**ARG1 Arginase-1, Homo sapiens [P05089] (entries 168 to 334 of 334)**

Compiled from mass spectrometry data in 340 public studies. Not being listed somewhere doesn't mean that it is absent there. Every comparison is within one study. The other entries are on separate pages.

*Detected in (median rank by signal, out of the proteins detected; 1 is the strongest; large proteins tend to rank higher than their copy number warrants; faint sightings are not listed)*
- HepG2 cells: rank 4200 of 8400 (2 studies, 3200 to 5300)
- Caco-2 cells: rank 4000 of 7400 (1 study)
- HUVEC: rank 3700 of 6000 (1 study)
- H441 cells: rank 3500 of 5300 (2 studies, 1900 to 5100)
- colon organoids: rank 4100 of 7500 (1 study)
- peripheral blood leukemia cells: rank 3600 of 5500 (1 study)
- Calu-3 cells: rank 4100 of 7400 (1 study)
- THP-1 cells: rank 4100 of 7100 (1 study)
- dermal fibroblasts: rank 3800 of 5900 (1 study)
- SW480 cells: rank 4400 of 7900 (1 study)
- colorectal tumor: rank 4500 of 8000 (2 studies, 4000 to 5000)
- iPSC-derived astrocytes (Homo sapiens with JC polyomavirus): rank 4600 of 7600 (1 study)
- pancreatic islets: rank 4400 of 6900 (1 study)
- skin tumor: rank 4300 of 6500 (1 study)
- placenta barrier model: rank 4500 of 7200 (1 study)
- LM2 cells: rank 4600 of 7400 (1 study)
- SW620 cells: rank 5000 of 7900 (1 study)
- HCT116 cells: rank 4900 of 7400 (3 studies, 3300 to 6500)
- medulloblastoma: rank 5200 of 8200 (1 study)
- medulloblastoma tumor: rank 5300 of 8300 (1 study)
- glioblastoma: rank 5400 of 8300 (2 studies, 4300 to 6500)
- induced pluripotent stem cells: rank 5300 of 7800 (3 studies, 4100 to 5400)
- iPSC-derived dopaminergic neurons: rank 5900 of 8800 (1 study)

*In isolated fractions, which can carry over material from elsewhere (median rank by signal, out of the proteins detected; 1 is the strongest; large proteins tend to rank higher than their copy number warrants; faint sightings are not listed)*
- liver, S9 fraction: rank 16 of 850 (1 study)
- liver, low-speed pellet: rank 38 of 3600 (1 study)
- liver, microsomes: rank 62 of 3800 (1 study)
- liver, RIPA-soluble fraction: rank 60 of 2200 (1 study)
- monocyte-derived macrophages, cell surface: rank 57 of 890 (1 study)
- colorectal cancer organoids, culture medium: rank 140 of 3700 (1 study)
- skin, amyloid fibril extract: rank 100 of 1900 (1 study)
- stromal vascular fraction, extracellular vesicles: rank 47 of 390 (1 study)
- neutrophils, neutrophil extracellular traps: rank 67 of 640 (1 study)
- liver, mitochondria: rank 63 of 520 (1 study)
- primary hepatocytes, culture medium: rank 82 of 870 (1 study)
- NALM-6 cells, SMA-resistant membranes: rank 67 of 580 (1 study)
- red blood cells, membranes: rank 82 of 770 (2 studies, 56 to 110)
- neutrophils, cytosol: rank 98 of 980 (2 studies, 78 to 120)
- HL-60 cells, SMA-resistant membranes: rank 120 of 1400 (1 study)
- salivary pellicle, 3-min pellicle: rank 61 of 350 (1 study)
- red blood cells, membrane vesicles: rank 66 of 410 (1 study)
- blood, depleted of abundant proteins: rank 92 of 710 (1 study)
- K562 cells, SMA-resistant membranes: rank 93 of 710 (1 study)
- prefrontal cortex, small extracellular vesicles: rank 84 of 440 (1 study)
- Jurkat cells, SMA-resistant membranes: rank 160 of 1500 (1 study)
- A549 cells, late endosomes (Homo sapiens with Influenza A virus): rank 380 of 7200 (1 study)
- MDA-MB-231 cells, cell surface: rank 110 of 450 (1 study)
- liver, RIPA-insoluble fraction: rank 220 of 1600 (1 study)
- salivary pellicle, pellicle: rank 130 of 450 (1 study)
- PC-3 cells, extracellular vesicles: rank 380 of 3600 (1 study)
- A549 cells, early endosomes (Homo sapiens with Influenza A virus): rank 570 of 7400 (1 study)
- lung, extracellular vesicles: rank 290 of 1800 (1 study)
- spinal microtissues, culture medium: rank 210 of 830 (1 study)
- LNCaP cells, extracellular vesicles: rank 460 of 3800 (1 study)
- BxPC-3 cells, extracellular vesicles: rank 190 of 650 (1 study)
- leukocyte- and platelet-rich fibrin, culture medium: rank 250 of 900 (1 study)
- U2OS cells, SDS-insoluble fraction: rank 280 of 1000 (1 study)
- keratinocytes, culture medium: rank 310 of 1200 (1 study)
- SH-SY5Y cells, mitochondria: rank 570 of 3000 (1 study)
- mesenchymal stromal cells, extracellular vesicles: rank 570 of 2200 (1 study)
- Jurkat cells, extracellular vesicles: rank 750 of 3600 (1 study)
- C91/PL cells, virions (Homo sapiens with Human T-lymphotropic virus 1): rank 570 of 2100 (1 study)
- platelets, secretome: rank 560 of 1900 (1 study)
- plasma cells, cell surface: rank 820 of 3500 (1 study)
- IMR-90 cells, insoluble fraction: rank 1300 of 7300 (1 study)
- LS1034 cells, culture medium: rank 1600 of 5700 (1 study)

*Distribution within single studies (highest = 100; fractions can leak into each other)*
- hepatocytes 100, Kupffer cells 5, hepatic stellate cells 1, liver sinusoidal endothelial cells 1
- Huh7 cells 100, HLE cells 29, HepG2 cells 20, Hep3B cells 19, down to SNU-182 cells 10
- Huh7 cells 100, HLE cells 29, PH5CM-LTb1 cells 27, PH5CH-LTm cells 26, down to SNU-182 cells 10
- fractions of HEK293T cells: REEP5-positive ER membrane vesicles 100, microsomes 72, whole 50
- fractions of MDA-MB-231 cells: large extracellular vesicles 100, blebbisomes 19, motile vesicles 16, small extracellular vesicles 9

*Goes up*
- albumin-depleted amniotic fluid from pregnant women | about 31-33 weeks vs about 20 weeks of gestation | 1.8-fold (n=7)
- culture medium of human articular cartilage explants | inflammatory cytokines (TNF-alpha, IL-6, sIL-6R) vs untreated | 12-fold (n=3, technical repeats)
- culture medium of human articular cartilage explants | cytokines plus injury vs untreated | 13-fold (n=3, technical repeats)
- primary human brain astrocytes cultured from healthy cortical tissue | HIV-1 and SARS-CoV-2 co-infection vs mock | 1.6-fold (n=3)
- human Calu-3 cells | SARS-CoV-2 infection (24 h) vs mock | 2-fold (n=3)
- cerebrospinal fluid from human patients | subarachnoid hemorrhage vs control | 1.6-fold (n=4)
- differentiated epithelial cells of human colon organoids grown in vitro vs stem cells of human colon organoids grown in vitro | differentiated cells vs stem cells | 2-fold (n=3)
- FACS-sorted erythroid cells from in vitro differentiation of human CD34+ hematopoietic stem and progenitor cells | polychromatophilic stage vs late basophilic stage | 2.8-fold (n=4)
- FACS-sorted erythroid cells from in vitro differentiation of human CD34+ hematopoietic stem and progenitor cells | orthochromatic stage vs polychromatophilic stage | 11-fold (n=4)
- secretome of human fallopian tube secretory epithelial cells expanded in culture from tubal tissue | 5 µM clomiphene citrate (24 h) vs untreated | 2.3-fold (n=3)
- human HepG2 cells | DFX (iron chelator) treatment vs untreated | 1.8-fold (n=3)
- human HT-29 colorectal adenocarcinoma cells | 50 µM mitragynine (24 h) vs DMSO vehicle | 1.7-fold (n=5)
- human imBMEP-A immortalized bone marrow erythroid progenitor cells | day 7 vs day 0 of differentiation | quantified only in Day 7 (n=8)
- proliferative early-passage human IMR90 lung fibroblasts | hydrogen peroxide (2 h, lysed 24 h later) vs untreated | 1.8-fold (n=3)
- human hiPSC-derived Ngn2-induced neurons vs human hiPSCs | Ngn2-induced neurons (18 days) vs hiPSCs | 22-fold (n=2)
- infrarenal abdominal aorta tissue from human adults | aneurysm tissue without thrombus vs control aorta | 3-fold (n=5)
- decellularized extracellular matrix deposited by iPSC-derived cardiac fibroblasts | pro-fibrotic conditions (no bFGF, higher seeding density) vs control (bFGF) | 2.6-fold (n=3)
- human Ff-I01 iPSCs differentiated into hepatocyte-like cells in 2D culture | day 7 of differentiation vs day 0 iPSCs | 2.5-fold (n=3)
- human Ff-I01 iPSCs differentiated into hepatocyte-like cells in 2D culture | day 9 of differentiation vs day 0 iPSCs | 2.8-fold (n=3)
- human Ff-I01 iPSCs differentiated into hepatocyte-like cells in 2D culture | day 21 of differentiation vs day 0 iPSCs | 8.8-fold (n=3)
- fresh-frozen tumour tissue from patients with liver or bile duct cancers | hepatocellular carcinoma vs intrahepatic cholangiocarcinoma on normal liver | 11-fold (n=6)
- distant normal liver tissue (>5 cm from tumour edge) of hepatocellular carcinoma patients | recurrence vs non-recurrence of hepatocellular carcinoma | 1.8-fold (n=3)
- human PSN1 pancreatic cancer cells | JNJ-64619178 plus indisulam (96 h) vs DMSO | 3.9-fold (n=8)
- human ReNcell neural stem cells differentiated into neurons | day 8 vs day 0 of neuronal induction, 2D culture | 1.4-fold (n=2)
- human ReNcell neural stem cells differentiated into neurons | day 8 vs day 0 of neuronal induction, 3D culture | 2.5-fold (n=2)
- human ReNcell neural stem cells differentiated into neurons | day 18 vs day 0 of neuronal induction, 3D culture | 4.2-fold (n=2)
- skin biopsies of human volunteers and psoriasis patients | psoriatic lesional skin vs healthy skin | 2-fold (n=5)
- skin tape strips from adults with moderate-to-severe atopic dermatitis, abrocitinib arm | abrocitinib 4 weeks vs before treatment, lesional skin | 2.3-fold (n=11)
- postoperative abdominal drain fluid from patients after pancreatic surgery | postoperative leakage vs no leakage, day 3 after surgery | 2.4-fold (n=14)
- voided urine of symptomatic post-menopausal women | endometrial cancer vs symptomatic controls without cancer | 1.9-fold (n=49)
- tissue-engineered human veins | reconditioning with whole blood vs decellularized | 1.7-fold (n=15)

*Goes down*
- adrenal gland tissue from children | adrenocortical tumour vs normal adrenal tissue | 2.3-fold (n=32)
- aqueous humor of individual adult patients, depleted of abundant proteins | corneal endothelial cell dysfunction (bullous keratopathy) vs cataract control | 5.8-fold (n=7)
- surgically resected breast tissue from patients with triple-negative breast cancer | triple-negative breast tumor vs matched adjacent non-tumor tissue | 2.7-fold (n=9)
- human Calu-3 lung adenocarcinoma cells | ancestral SARS-CoV-2 (3 days) vs not infected | 1.4-fold (n=3)
- conditioned basal media from primary human coronary artery smooth muscle cells | wild-type anastellin (30 µM, 24 h) vs untreated | 1.7-fold (n=3)
- esophageal biopsies from people | active eosinophilic esophagitis vs controls without active disease | 2.1-fold (n=15)
- human HEK293T cells | NDUFS2 knockout vs wild type | 2.8-fold (n=3)
- differentiated human HepaRG hepatocyte-like cells | middle-dose deoxynivalenol vs DMSO vehicle | 2.9-fold (n=4)
- differentiated human HepaRG hepatocyte-like cells | high-dose deoxynivalenol vs DMSO vehicle | quantified only in DMSO control (n=4)
- 3D spheroids of primary human hepatocytes | serum-free substitute vs fetal bovine serum at seeding, 1 week culture | 2.2-fold (n=4)
- 3D spheroids of primary human hepatocytes | serum-free substitute vs fetal bovine serum at seeding, 2 weeks culture | 2.1-fold (n=4)
- human HL-60 clone 15 cells | sodium butyrate plus IL-5 (5 days) vs undifferentiated | 1.8-fold (n=4)
- human HMC3 microglial cells | narciclasine (24 h) vs DMSO | 3.6-fold (n=3)
- human Huh7 hepatoma cells | MERS-CoV infection (24 h) vs mock | 1.3-fold (n=3)
- human Huh7 hepatoma cells | SARS-CoV infection (24 h) vs mock | 1.9-fold (n=3)
- proliferative early-passage human IMR90 lung fibroblasts | Inflachromene (5 days) vs untreated | 2.7-fold (n=3)
- human iPSC-derived microglia-like cells | 1000 nM PTN vs untreated | 3.2-fold (n=4)
- human KOLF2.1J iPSCs differentiated into neurons in culture | day 3 of neuronal differentiation vs undifferentiated iPSCs | 3.3-fold (n=5)
- human KOLF2.1J iPSCs differentiated into neurons in culture | day 10 of neuronal differentiation vs undifferentiated iPSCs | 3-fold (n=5)
- human KOLF2.1J iPSCs differentiated into neurons in culture | day 14 of neuronal differentiation vs undifferentiated iPSCs | 3.6-fold (n=5)
- human KOLF2.1J iPSCs differentiated into neurons in culture | day 21 of neuronal differentiation vs undifferentiated iPSCs | 1.9-fold (n=5)
- human K562 chronic myeloid leukemia cells and their imatinib-resistant derivative ImR | imatinib-resistant ImR vs parental K562, both drug-free | 1.6-fold (n=4)
- liver tissue from patients with hepatocellular carcinoma | hepatocellular carcinoma tumor vs adjacent non-tumor tissue | 3.8-fold (n=124)
- liver tissue of hepatocellular carcinoma patients | hepatocellular carcinoma tumor vs matched adjacent non-tumor tissue | 3.3-fold (n=8)
- formalin-fixed paraffin-embedded liver tissue from patients with hepatocellular carcinoma | lymphocyte-rich hepatocellular carcinoma vs adjacent normal tissue | 3-fold (n=13)
- immune cell-depleted cell pellets (tumor, hepatocyte and stromal cells) from liver tissue of patients with hepatocellular carcinoma | hepatocellular carcinoma tumor vs adjacent non-tumorous liver | 3.7-fold (n=29)
- RIPA-soluble protein fraction of human liver tissue | severe alcohol-related hepatitis vs healthy liver | 2-fold (n=11)
- RIPA-soluble protein fraction of human liver tissue | severe alcohol-related hepatitis vs alcohol-related cirrhosis | 1.6-fold (n=12)
- RIPA-insoluble protein fraction of human liver tissue | severe alcohol-related hepatitis vs healthy liver | 1.6-fold (n=11)
- RIPA-insoluble protein fraction of human liver tissue | severe alcohol-related hepatitis vs alcohol-related cirrhosis | 1.9-fold (n=11)
- human LNCaP cells | compound T (48 h) vs DMSO | quantified only in LNCaP DMSO (n=3)
- primary human myotubes differentiated in culture from skeletal muscle myoblasts in serum-free medium | IGF1 supplementation vs none, day 3 of differentiation | 2-fold (n=4)
- human NCI-H1944 lung adenocarcinoma cells | IFN-γ (24 h) vs no IFN-γ, both with negative control siRNA | 1.3-fold (n=3)
- human OCI-Ly18 diffuse large B cell lymphoma cells | EZH2 inhibitor vs DMSO | 1.5-fold (n=4)
- human SH-SY5Y neuroblastoma cells | retinoic acid then retinoic acid plus TPA in 3% FBS for 6 days vs undifferentiated | 1.8-fold (n=3)
- full-thickness skin biopsies from leg wounds of healthy older adults | 7 days after wounding vs 1 day after wounding | 1.4-fold (n=14)
- culture supernatant of human THP-1 cells | TNF plus cycloheximide (4 h) vs before treatment | 2.1-fold (n=4)
- culture supernatant of human THP-1 cells | TNF plus cycloheximide (24 h) vs before treatment | 2.6-fold (n=4)
- human U937 promonocytic cells | prostratin vs untreated | 1.3-fold (n=3)
- human U937 promonocytic cells | DON vs untreated | 1.5-fold (n=3)
- human U937 promonocytic cells | DON plus prostratin vs untreated | 1.6-fold (n=3)

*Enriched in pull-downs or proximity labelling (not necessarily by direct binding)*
- anti-FLAG pull-downs from human 293 cells transfected with FLAG-AK2 vs anti-FLAG pull-downs from human 293 cells transfected with empty vector | FLAG-AK2 pull-down vs empty vector pull-down, both SDA crosslinked in cells | 2.3-fold (n=3)
- streptavidin pull-downs of biotinylated proteins from CD9-knockout human A549 lung epithelial cells | CD9-TurboID vs cytosolic TurboID, 240 min biotin | 9.1-fold (n=3)
- immunoprecipitates from human HCT116 cells with the wild-type HUWE1 cysteine re-introduced at the endogenous locus | HUWE1 pull-down vs IgG control, HUWE1-WT cells | quantified only in WT HUWE1 IP (n=3)
- streptavidin pull-downs from human HCT116 cells | RPN1-biotin pull-down vs untagged wild-type control, not cross-linked | 2.3-fold (n=2)
- APEX2 proximity-labelling streptavidin pull-downs from human HEK293 Flp-In T-REx cells | APEX2-ULK1 vs APEX2 alone, both with FIP200 siRNA | 2.5-fold (n=3)
- anti-GFP pull-downs from human HEK293 cells transfected with GFP or GFP-Scribble | GFP-Scribble pull-down vs GFP alone | quantified only in GFP-Scribble (n=3)
- anti-myc pull-downs from human HEK293T cells | EMC1-myc (Bpa variants) pull-down vs empty vector control | 2.8-fold (n=4)

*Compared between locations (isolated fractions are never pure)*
- Homo sapiens A549 cells | late vs early endosomes, infected without amphotericin B | 2-fold higher (n=3)
- Homo sapiens extracellular vesicles | adipocyte-fraction EVs vs stromal vascular fraction EVs | 7-fold lower (n=11)
- Homo sapiens | primary adipocytes vs stromal vascular fraction | 4.6-fold lower (n=7)
- guanidine-HCl extracts of thoracic aortic aneurysm tissue from patients | anion exchange late peak vs protein extract | 33-fold higher (n=4)
- archival FFPE triple-negative breast cancer tissue, laser-microdissected cellular neighborhoods | immune-enriched vs tumor-enriched cellular neighborhood | 3-fold higher (n=4)
- Homo sapiens CD4+ T cells | nucleus vs cytosol, resting cells | 1.7-fold higher (n=3)
- cortical brain tissue of healthy adult humans | isolated cerebral vessels vs bulk cortical tissue | 3.1-fold higher (n=4)
- laser-capture microdissected formalin-fixed lung tissue from humans | fibroblastic foci vs IPF alveoli | 4.5-fold lower (n=12)
- human HEK293T cells expressing cleavable epitope-tagged REEP5 | microsomes vs cell lysate | 1.4-fold higher (n=3)
- Homo sapiens | hepatic stellate cells vs hepatocytes | 430-fold lower (n=3)
- Homo sapiens iPSC-derived cortical neurons | neurites vs somata, wild-type ZNF804A | 3.5-fold lower (n=5)
- Homo sapiens | liver sinusoidal endothelial cells vs hepatocytes | 680-fold lower (n=3)
- Homo sapiens | low-density vs normal-density neutrophils, both from G-CSF-treated donors | 1.7-fold lower (n=6)
- serum-free conditioned medium of human MRC5 lung fibroblasts | extracellular vesicle fraction vs soluble factor fraction | 15-fold higher (n=5)
- Homo sapiens | stroma vs tumor epithelium | 2.3-fold higher (n=15)
- Homo sapiens | PC3 vs 22RV1 cells, both vehicle controls in full medium | 15-fold lower (n=2)
- Homo sapiens prefrontal cortex | large EVs vs small EVs, both from non-demented controls | 5-fold lower (n=3, technical repeats)
- Homo sapiens | type 2 vs type 1 fibres, before training | 1.7-fold lower (n=4)